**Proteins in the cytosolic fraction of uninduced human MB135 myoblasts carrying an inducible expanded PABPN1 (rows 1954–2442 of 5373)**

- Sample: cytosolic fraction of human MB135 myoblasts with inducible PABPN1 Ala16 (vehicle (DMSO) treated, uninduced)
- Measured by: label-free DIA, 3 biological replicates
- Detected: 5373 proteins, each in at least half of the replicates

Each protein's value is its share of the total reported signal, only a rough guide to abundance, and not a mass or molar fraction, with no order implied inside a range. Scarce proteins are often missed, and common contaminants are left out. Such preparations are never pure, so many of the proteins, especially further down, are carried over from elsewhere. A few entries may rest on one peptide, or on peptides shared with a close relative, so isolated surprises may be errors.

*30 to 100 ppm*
Gene	Protein id	Usual location
AAK1	Q2M2I8	cell membrane and membrane
AAMDC	Q9H7C9	cytoplasm
AASDHPPT	Q9NRN7	cytoplasm and cytosol
ABCB7	O75027	mitochondrion
ABCD3	P28288	peroxisome
ABHD10	Q9NUJ1	mitochondrion
ABHD12	Q8N2K0	endoplasmic reticulum
ABR	Q12979	cell projection and dendritic spine
ACO1	P21399	cytoplasm and cytosol
ACP2	P11117	lysosome
ACTN2	P35609	cytoplasm and myofibril
ACYP1	P07311	
ADD1	P35611	cytoplasm and cytoskeleton
ADD3	Q9UEY8	cytoplasm and cytoskeleton
ADI1	Q9BV57	cytoplasm and nucleus
ADISSP	Q9GZN8	secreted
ADPRS	Q9NX46	nucleus and cytoplasm
AGO3/AGO2/AGO1	Q9H9G7	cytoplasm and p-body
AIDA	Q96BJ3	
AKR1C1	Q04828	cytoplasm and cytosol
AKT1S1	Q96B36	cytoplasm and cytosol
AKT3	Q9Y243	nucleus and cytoplasm
ALAD	P13716	cytoplasm and cytosol
ALG10/ALG10B	Q5BKT4	endoplasmic reticulum
ALG2	Q9H553	endoplasmic reticulum
AMPD2	Q01433	
ANLN	Q9NQW6	nucleus and cytoplasm
ANO10	Q9NW15	cell membrane
APOE	P02649	secreted and extracellular space
APOL2	Q9BQE5	cytoplasm
APOO	Q9BUR5	mitochondrion and secreted
APOOL	Q6UXV4	mitochondrion
ARFGAP1	Q8N6T3	cytoplasm and Golgi
ARHGEF10	O15013	
ARHGEF12	Q9NZN5	cytoplasm and membrane
ARIH1	Q9Y4X5	cytoplasm and nucleus
ARL2BP	Q9Y2Y0	cytoplasm and mitochondrion
ARL6IP6	Q8N6S5	nucleus
ARMC8	Q8IUR7	nucleus and cytoplasm
ARMCX1	Q9P291	mitochondrion
ASAP2/ASAP1	O43150	cytoplasm and Golgi
ASF1A	Q9Y294	nucleus and chromosome
ASMTL	O95671	
ASNS	P08243	
ATAD1	Q8NBU5	mitochondrion and peroxisome
ATOX1	O00244	
ATP6V0A1	Q93050	cytoplasmic vesicle and clathrin-coated vesicle membrane
ATP6V0D1	P61421	membrane and lysosome
ATP6V1G1	O75348	apical cell membrane
ATP6V1H	Q9UI12	cytoplasmic vesicle and clathrin-coated vesicle membrane
ATXN2	Q99700	cytoplasm
AUP1	Q9Y679	endoplasmic reticulum and lipid droplet
BABAM2	Q9NXR7	cytoplasm and nucleus
BACC1	Q8IXM2	nucleus
BCAT1	P54687	cytoplasm
BCKDHA	P12694	mitochondrion
BCL2L1	Q07817	mitochondrion and cytoplasmic vesicle
BCLAF1	Q9NYF8	cytoplasm and nucleus
C1orf198	Q9H425	cytoplasm
C8orf82	Q6P1X6	
CAPG	P40121	nucleus and cytoplasm
CAPRIN1	Q14444	cytoplasm and cytoplasmic ribonucleoprotein granule
CARS2	Q9HA77	mitochondrion
CASP7	P55210	cytoplasm and cytosol
CCDC124	Q96CT7	cytoplasm and cytoskeleton
CCN2	P29279	secreted and extracellular space
CD59	P13987	cell membrane and secreted
CD99L2	Q8TCZ2	cell membrane and cell junction
CDC42EP1	Q00587	endomembrane system and cytoplasm
CDK2	P24941	cytoplasm and cytoskeleton
CDKN1A	P38936	cytoplasm and nucleus
CFAP20	Q9Y6A4	nucleus and cytoplasm
CHLSN	Q9BRJ6	secreted
CHMP2B	Q9UQN3	cytoplasm and cytosol
CHMP5	Q9NZZ3	cytoplasm and cytosol
CHORDC1	Q9UHD1	
CISD1	Q9NZ45	mitochondrion
CISD2	Q8N5K1	endoplasmic reticulum and mitochondrion
CKS1B	P61024	
CLCN3	P51790	early endosome membrane and late endosome membrane
CLDN5	O00501	cell junction and tight junction
CMTR1	Q8N1G2	nucleus
CNOT1	A5YKK6	cytoplasm and p-body
CNOT3	O75175	cytoplasm and nucleus
COL12A1	Q99715	secreted and extracellular space
COL6A2	P12110	secreted and extracellular space
COMMD4	Q9H0A8	cytoplasm and nucleus
COPS6	Q7L5N1	nucleus and cytoplasm
COX7A2	P14406	mitochondrion
CPT1A	P50416	mitochondrion
CSNK1D	P48730	cytoplasm and nucleus
CST3	P01034	secreted
CTBP2	P56545	nucleus and synapse
CTPS1	P17812	cytoplasm and cytosol
CTSA	P10619	lysosome
CUL3	Q13618	nucleus and Golgi
CUL4A	Q13619	
CXXC5	Q7LFL8	nucleus and cytoplasm
CYP27A1	Q02318	mitochondrion
CYP51A1	Q16850	endoplasmic reticulum and microsome membrane
DAAM2	Q86T65	
DBN1	Q16643	cytoplasm and cell projection
DCAKD	Q8WVC6	
DCBLD2	Q96PD2	membrane
DCTD	P32321	
DCTN4	Q9UJW0	cytoplasm and cytoskeleton
DCTN5	Q9BTE1	cytoplasm and cytoskeleton
DCXR	Q7Z4W1	membrane
DDX23	Q9BUQ8	nucleus and chromosome
DDX39B	Q13838	nucleus and cytoplasm
DDX46	Q7L014	nucleus and cajal body
DFFA	O00273	cytoplasm
DLG1	Q12959	cell membrane and basolateral cell membrane
DNAJC13	O75165	early endosome and early endosome membrane
DNAJC17	Q9NVM6	cytoplasm and nucleus
DNMT1	P26358	nucleus
DNPH1	O43598	cytoplasm and nucleus
DOCK6/DOCK7	Q96HP0	cytoplasm and perinuclear region
DOCK7	Q96N67	cell projection and axon
DPM3	Q9P2X0	endoplasmic reticulum
ECI2	O75521	mitochondrion and peroxisome
EFHD2	Q96C19	membrane raft
EFL1	Q7Z2Z2	
EFTUD2	Q15029	nucleus
EGLN1	Q9GZT9	cytoplasm and nucleus
EIF2B5	Q13144	cytoplasm and cytosol
ELMO2	Q96JJ3	cytoplasm and cytosol
ELP1	O95163	cytoplasm and nucleus
EMC3	Q9P0I2	endoplasmic reticulum
EMC4	Q5J8M3	endoplasmic reticulum
EMP3	P54852	membrane
ENPP4	Q9Y6X5	cell membrane
ENSA/ARPP19	O43768	cytoplasm
EPM2AIP1	Q7L775	endoplasmic reticulum
EPS15L1	Q9UBC2	cell membrane and nucleus
ERC1	Q8IUD2	cytoplasm and cytoskeleton
ERH	P84090	nucleus
FADS3	Q9Y5Q0	endoplasmic reticulum
FAHD1	Q6P587	mitochondrion and cytoplasm
FAM120B	Q96EK7	nucleus
FAM210A	Q96ND0	membrane and mitochondrion
FANCG	O15287	nucleus and cytoplasm
FAS	P25445	cell membrane and membrane raft
FGF2	P09038	secreted and nucleus
FKBP15	Q5T1M5	cytoplasm and cell projection
FLOT1	O75955	cell membrane and endosome
GADD45GIP1	Q8TAE8	mitochondrion and nucleus
GCSH	P23434	mitochondrion
GGCT	O75223	
GHITM	Q9H3K2	mitochondrion
GIPC1	O14908	cytoplasm and membrane
GIT1	Q9Y2X7	cytoplasm and synapse
GIT2	Q14161	
GM2A	P17900	lysosome
GNA13	Q14344	cell membrane and melanosome
GNAI3	P08754	cytoplasm and cell membrane
GOLGA3	Q08378	cytoplasm and Golgi
GOLGA4	Q13439	cytoplasm and Golgi
GOPC	Q9HD26	cytoplasm and Golgi
GPALPP1	Q8IXQ4	
GRSF1	Q12849	mitochondrion and cytoplasm
GRWD1	Q9BQ67	nucleus and nucleolus
GSTM2	P28161	cytoplasm
GTPBP1	O00178	cytoplasm
HCCS	P53701	mitochondrion and membrane
HCFC1	P51610	cytoplasm and nucleus
HDAC6	Q9UBN7	cytoplasm and cytoskeleton
HEBP2	Q9Y5Z4	cytoplasm and mitochondrion
HEXIM1	O94992	nucleus and cytoplasm
HIKESHI	Q53FT3	cytoplasm and cytosol
HINT2	Q9BX68	mitochondrion
HMOX2	P30519	microsome membrane and endoplasmic reticulum
HNRNPC	P07910	nucleus
HNRNPDL	O14979	nucleus and cytoplasm
HSP90AB4P	Q58FF6	cytoplasm
HTATSF1	O43719	nucleus and chromosome
HTRA2	O43464	mitochondrion and endoplasmic reticulum
IFITM3	Q01628	cell membrane and late endosome membrane
IFRD2	Q12894	
IFT25	Q9Y547	cell projection and cilium
IFT27	Q9BW83	cell projection and cilium
IGF2BP2	Q9Y6M1	nucleus and cytoplasm
IKBKB	O14920	cytoplasm and nucleus
IMPACT	Q9P2X3	cytoplasm
INCENP	Q9NQS7	nucleus and chromosome
INPPL1	O15357	cytoplasm and cytosol
ITGA11	Q9UKX5	membrane
ITGA6	P23229	cell membrane
JAGN1	Q8N5M9	endoplasmic reticulum
JPH2	Q9BR39	cell membrane and sarcoplasmic reticulum membrane
KDELR1/KDELR2	P24390	Golgi and cytoplasmic vesicle
KDSR	Q06136	endoplasmic reticulum
KHDRBS1	Q07666	nucleus and cytoplasm
KIF2A/KIF2C	O00139	cytoplasm and cytoskeleton
KIF2C	Q99661	cytoplasm and cytoskeleton
KPNA1	P52294	cytoplasm and nucleus
KPNA4	O00629	cytoplasm and nucleus
KYAT3	Q6YP21	
LAMA2	P24043	secreted and extracellular space
LARP4B	Q92615	cytoplasm and cytosol
LBR	Q14739	nucleus and endoplasmic reticulum
LGMN	Q99538	lysosome
LHPP	Q9H008	cytoplasm and nucleus
LIMD1	Q9UGP4	cytoplasm and nucleus
LIMS3/LIMS4	P0CW19	cytoplasm
LIPA	P38571	lysosome
LMNB1	P20700	nucleus
LRCH1	Q9Y2L9	cytoplasm
LRRC17	Q8N6Y2	secreted and extracellular space
LRRC40	Q9H9A6	
LRRFIP2	Q9Y608	
LSM14A	Q8ND56	cytoplasm and p-body
LSM6	P62312	cytoplasm and nucleus
LSS	P48449	endoplasmic reticulum
MAN2A1	Q16706	Golgi
MAP3K20	Q9NYL2	cytoplasm and nucleus
MAP7D1	Q3KQU3	cytoplasm and cytoskeleton
MARCKSL1	P49006	cytoplasm and cytoskeleton
MATR3	P43243	nucleus
MCU	Q8NE86	mitochondrion
MDP1	Q86V88	
ME2	P23368	mitochondrion
MERTK	Q12866	cell membrane
METTL3	Q86U44	nucleus and cytoplasm
MFGE8	Q08431	membrane and secreted
MGST2	Q99735	endoplasmic reticulum and microsome membrane
MRPL15	Q9P015	mitochondrion
MRPL2	Q5T653	mitochondrion
MRPL38	Q96DV4	mitochondrion
MRPL41	Q8IXM3	mitochondrion
MRPL47	Q9HD33	mitochondrion
MRPL55	Q7Z7F7	mitochondrion
MRPL58	Q14197	mitochondrion
MRPS14	O60783	mitochondrion
MRPS15	P82914	mitochondrion
MRPS18B	Q9Y676	mitochondrion
MRPS23	Q9Y3D9	mitochondrion
MRPS27	Q92552	cytoplasm and mitochondrion
MRPS28	Q9Y2Q9	mitochondrion
MRPS7	Q9Y2R9	mitochondrion
MRPS9	P82933	mitochondrion
MT-CYB	P00156	mitochondrion
MT-ND6	P03923	mitochondrion
MTA2	O94776	nucleus
MXRA7	P84157	membrane
MXRA8	Q9BRK3	cell membrane and cell junction
NCAPD2	Q15021	nucleus and cytoplasm
NCBP2	P52298	nucleus and cytoplasm
NDUFA3	O95167	mitochondrion
NDUFA8	P51970	mitochondrion
NDUFB11	Q9NX14	mitochondrion
NDUFB3	O43676	mitochondrion
NDUFB9	Q9Y6M9	mitochondrion
NDUFS4	O43181	mitochondrion
NECAP1	Q8NC96	cytoplasmic vesicle and clathrin-coated vesicle membrane
NECTIN2	Q92692	cell membrane
NEDD8	Q15843	nucleus
NELFCD	Q8IXH7	nucleus
NELFE	P18615	nucleus and chromosome
NEMF	O60524	cytoplasm and cytosol
NFU1	Q9UMS0	mitochondrion and cytoplasm
NIPSNAP3A	Q9UFN0	cytoplasm and cytosol
NME3	Q13232	mitochondrion and cytoplasm
NPC1	O15118	late endosome membrane and lysosome
NPC2	P61916	secreted and endoplasmic reticulum
NQO2	P16083	cytoplasm
NRDC	O43847	mitochondrion and cell projection
NRM	Q8IXM6	nucleus
NT5C2	P49902	cytoplasm and cytosol
NT5DC1	Q5TFE4	
NTMT1	Q9BV86	nucleus
NTPCR	Q9BSD7	
NUBP2	Q9Y5Y2	nucleus and cytoplasm
NUDT16	Q96DE0	nucleus and nucleoplasm
NUDT2	P50583	
NUF2	Q9BZD4	nucleus and chromosome
NUMBL	Q9Y6R0	cytoplasm
NUP43	Q8NFH3	chromosome and centromere
NUP88	Q99567	nucleus and nuclear pore complex
NUP93	Q8N1F7	nucleus and nuclear pore complex
NXF1	Q9UBU9	nucleus and nucleoplasm
OGT	O15294	nucleus and cytoplasm
OPA1	O60313	mitochondrion
ORMDL2/ORMDL3/ORMDL1	Q53FV1	endoplasmic reticulum
OSBP	P22059	cytoplasm and cytosol
OSGEP	Q9NPF4	cytoplasm and nucleus
P3H4	Q92791	endoplasmic reticulum
PALM2AKAP2	Q9Y2D5	apical cell membrane
PANK4	Q9NVE7	cytoplasm
PAXX	Q9BUH6	nucleus and chromosome
PCCA	P05165	mitochondrion
PCID2	Q5JVF3	cytoplasm and nucleus
PCK2	Q16822	mitochondrion
PCM1	Q15154	cytoplasm and cytoskeleton
PDCD4	Q53EL6	nucleus and cytoplasm
PDIA5	Q14554	endoplasmic reticulum
PDK1	Q15118	mitochondrion
PDLIM1	O00151	cytoplasm and cytoskeleton
PDP1	Q9P0J1	mitochondrion
PDS5B	Q9NTI5	nucleus
PDXP	Q96GD0	cytoplasm and cytosol
PEPD	P12955	
PEX11B	O96011	peroxisome
PI4K2A	Q9BTU6	Golgi and membrane raft
PI4KA	P42356	cytoplasm and cell membrane
PIGS	Q96S52	endoplasmic reticulum
PIGU	Q9H490	endoplasmic reticulum
PIN1	Q13526	nucleus and cytoplasm
PIN4	Q9Y237	nucleus and nucleolus
PITPNA	Q00169	cytoplasm and nucleus
PITPNB	P48739	Golgi and endoplasmic reticulum
PKN2	Q16513	cytoplasm and nucleus
PLEKHA6	Q9Y2H5	
PLPBP	O94903	
PMPCA	Q10713	mitochondrion
PMVK	Q15126	cytoplasm and cytosol
PNP	P00491	cytoplasm
POLDIP2	Q9Y2S7	mitochondrion and nucleus
POLR2C	P19387	nucleus
PON2	Q15165	membrane
PPCS	Q9HAB8	
PPID	Q08752	cytoplasm and nucleus
PPIL3	Q9H2H8	
PPIL4	Q8WUA2	nucleus
PPM1B/PPM1A	O75688	cytoplasm and cytosol
PPP1R13L	Q8WUF5	cytoplasm and nucleus
PPP1R18	Q6NYC8	cytoplasm and cytoskeleton
PPP1R2/PPP1R2B	P41236	
PQBP1	O60828	nucleus and cytoplasmic granule
PRKAA1	Q13131	cytoplasm and nucleus
PRKD1	Q15139	cytoplasm and cell membrane
PRPF19	Q9UMS4	nucleus and nucleoplasm
PRPF8	Q6P2Q9	nucleus
PSD3	Q9NYI0	cell membrane and cell projection
PSMB8	P28062	cytoplasm and nucleus
PSMD10	O75832	cytoplasm and nucleus
PSMD8	P48556	
PSPC1	Q8WXF1	nucleus and nucleolus
PTDSS1	P48651	endoplasmic reticulum
PTGFRN	Q9P2B2	endoplasmic reticulum and Golgi
PTK7	Q13308	membrane and cell junction
PTPN23	Q9H3S7	nucleus and cytoplasm
PTPRA	P18433	cell membrane and cell junction
PTRH2	Q9Y3E5	mitochondrion
PUS1	Q9Y606	mitochondrion and nucleus
PWP1	Q13610	nucleus and nucleolus
PYM1	Q9BRP8	cytoplasm and nucleus
Q6ZSR9	Q6ZSR9	
QPCTL	Q9NXS2	Golgi
QRICH1	Q2TAL8	nucleus and cytoplasm
RAB12	Q6IQ22	recycling endosome membrane and lysosome
RAB1B	Q9H0U4	cytoplasm and membrane
RAB23	Q9ULC3	cell membrane and cytoplasm
RAB2B	Q8WUD1	cell membrane and endoplasmic reticulum
RABGAP1	Q9Y3P9	cytoplasm and cytosol
RABGEF1	Q9UJ41	cytoplasm and early endosome
RABIF	P47224	
RAI14	Q9P0K7	cytoplasm and cytoskeleton
RALB	P11234	cell membrane and midbody
RANBP3	Q9H6Z4	cytoplasm and nucleus
RANGAP1	P46060	cytoplasm and nucleus
RAP2B	P61225	recycling endosome membrane
RASA3	Q14644	cell membrane
RB1	P06400	nucleus and cytoplasm
RBBP7	Q16576	nucleus
RBM4B/RBM4	Q9BQ04	nucleus and nucleolus
RDH14	Q9HBH5	
RFC4	P35249	nucleus
RFC5	P40937	nucleus
RHEB	Q15382	endomembrane system and lysosome
RHOT1	Q8IXI2	mitochondrion
RHOT2	Q8IXI1	mitochondrion
RIC8A	Q9NPQ8	cytoplasm and cell cortex
RNMT	O43148	nucleus
RPA3	P35244	nucleus
RPRD1B	Q9NQG5	nucleus
RTCA	O00442	nucleus and nucleoplasm
RTN1	Q16799	endoplasmic reticulum and Golgi
RTN3	O95197	endoplasmic reticulum and Golgi
RUFY1	Q96T51	early endosome membrane
RUFY3/RUFY1	Q7L099	cytoplasm and endomembrane system
SARS2	Q9NP81	mitochondrion
SCPEP1	Q9HB40	secreted
SDC4	P31431	membrane and secreted
SDCBP	O00560	cell junction and focal adhesion
SEC24B	O95487	cytoplasmic vesicle and copii-coated vesicle membrane
SEC62	Q99442	endoplasmic reticulum
SEL1L	Q9UBV2	endoplasmic reticulum
SELENOT	P62341	endoplasmic reticulum
SEPTIN10	Q9P0V9	cytoplasm and cytoskeleton
SERPINB8	P50452	cytoplasm
SERPINF1	P36955	secreted and melanosome
SF3B6	Q9Y3B4	nucleus
SH3PXD2A	Q5TCZ1	cytoplasm and cell projection
SH3PXD2B/SH3PXD2A	A1X283	cytoplasm and cell projection
SIAE	Q9HAT2	lysosome and cytoplasm
SIGMAR1	Q99720	nucleus and cytoplasmic vesicle
SKIC8	Q9GZS3	nucleus and cytoplasm
SLC12A4	Q9UP95	cell membrane
SLC25A1	P53007	mitochondrion
SLC25A12/SLC25A13	O75746	mitochondrion
SLC30A7	Q8NEW0	Golgi and cytoplasmic vesicle
SLC44A2	Q8IWA5	cell membrane and mitochondrion
SLFN5	Q08AF3	
SMAP1	Q8IYB5	cell membrane
SMC2	O95347	nucleus and cytoplasm
SMC3	Q9UQE7	nucleus and chromosome
SMN1	Q16637	nucleus and gem
SMU1	Q2TAY7	cytoplasm and nucleus
SNIP1	Q8TAD8	nucleus
SNRPA	P09012	nucleus
SNRPB2	P08579	nucleus
SNU13	P55769	nucleus and nucleolus
SNX12	Q9UMY4	membrane
SNX18	Q96RF0	endomembrane system and endosome membrane
SNX4	O95219	early endosome membrane
SNX6	Q9UNH7	early endosome and early endosome membrane
SNX9	Q9Y5X1	cytoplasmic vesicle membrane and cell membrane
SPCS1	Q9Y6A9	endoplasmic reticulum
SPRYD4	Q8WW59	
SRP54	P61011	nucleus and cytoplasm
SRPK1	Q96SB4	cytoplasm and nucleus
SRR	Q9GZT4	
SRRM1	Q8IYB3	nucleus
SRSF11	Q05519	nucleus
STK25/STK24	O00506	cytoplasm and Golgi
STK39	Q9UEW8	cytoplasm and nucleus
SUGP2	Q8IX01	nucleus
SUMF1	Q8NBK3	endoplasmic reticulum
SWAP70	Q9UH65	cytoplasm and cell membrane
TAOK1/TAOK3	Q7L7X3	cytoplasm
TBC1D23	Q9NUY8	Golgi and cytoplasmic vesicle
TBC1D9B	Q66K14	membrane
TBCC	Q15814	cytoplasm
TBK1	Q9UHD2	cytoplasm
TERT	O14746	nucleus and nucleolus
TEX264	Q9Y6I9	endoplasmic reticulum and cytoplasmic vesicle
THRAP3	Q9Y2W1	nucleus and nucleoplasm
THUMPD1	Q9NXG2	
TJP1	Q07157	cell membrane and cell junction
TLE3	Q04726	nucleus
TM9SF1	O15321	lysosome and cytoplasmic vesicle
TMED1	Q13445	cell membrane and endoplasmic reticulum
TMEM11	P17152	mitochondrion
TMEM123	Q8N131	membrane
TMEM214	Q6NUQ4	endoplasmic reticulum
TMEM30A	Q9NV96	membrane and cell membrane
TMEM65	Q6PI78	cell membrane and mitochondrion
TOMM34	Q15785	cytoplasm and mitochondrion
TOMM40	O96008	mitochondrion
TOR1AIP2	Q8NFQ8	endoplasmic reticulum and nucleus
TRAM2	Q15035	membrane
TRAPPC1	Q9Y5R8	Golgi and endoplasmic reticulum
TRIP4	Q15650	nucleus and cytoplasm
TRMT10C	Q7L0Y3	mitochondrion
TRMT2A	Q8IZ69	cytoplasm and cytosol
TTC1	Q99614	
TUBB4B/TUBB2A	P68371	cytoplasm and cytoskeleton
UBR7	Q8N806	
UBXN7	O94888	nucleus
UCHL3	P15374	cytoplasm
UCHL5	Q9Y5K5	cytoplasm and nucleus
UQCR10	Q9UDW1	mitochondrion
UQCRQ	O14949	mitochondrion
USP47	Q96K76	cytoplasm
VPS26B	Q4G0F5	cytoplasm and membrane
VPS28	Q9UK41	cell membrane and late endosome membrane
VPS37B	Q9H9H4	late endosome membrane
VPS45	Q9NRW7	Golgi and endosome membrane
VPS50	Q96JG6	recycling endosome and membrane
WASH6P	Q9NQA3	early endosome membrane and recycling endosome membrane
WASHC2A/WASHC2C	Q641Q2	early endosome membrane and cell membrane
WASHC4	Q2M389	early endosome
WASL	O00401	cytoplasm and cytoskeleton
WBP2	Q969T9	cytoplasm and nucleus
WIPF1	O43516	cytoplasmic vesicle and cytoplasm
WNK1	Q9H4A3	cytoplasm and nucleus
XPNPEP3	Q9NQH7	mitochondrion and cytoplasm
XPO5	Q9HAV4	nucleus and cytoplasm
XPO7	Q9UIA9	cytoplasm and nucleus
YKT6	O15498	cytoplasm and cytosol
YME1L1	Q96TA2	mitochondrion
YTHDF2	Q9Y5A9	cytoplasm and cytosol
ZC3H11A	O75152	nucleus
ZC3HAV1	Q7Z2W4	cytoplasm and nucleus
ZC3HAV1L	Q96H79	
ZFP36L1	Q07352	nucleus and cytoplasm
ZFP91	Q96JP5	nucleus
ZNF428	Q96B54	